Splicing factor 3B subunit 1 (sf3b1), Danio rerio

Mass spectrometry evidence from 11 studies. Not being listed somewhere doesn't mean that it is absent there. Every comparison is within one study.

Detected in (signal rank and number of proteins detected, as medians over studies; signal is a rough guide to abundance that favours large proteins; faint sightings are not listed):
PAC2 cells	#910 of 6400 (1 study)
larva	#810 of 3700 (2 studies, 660 to 960)
embryo	#1000 of 3800 (3 studies, 330 to 1800)
larval trunk	#1500 of 5700 (1 study)
atrium	#1700 of 5300 (1 study)
ventricle	#1800 of 5000 (1 study)
eye	#1400 of 2700 (1 study)
liver	#2000 of 5200 (1 study)
sperm	#2700 of 4700 (1 study)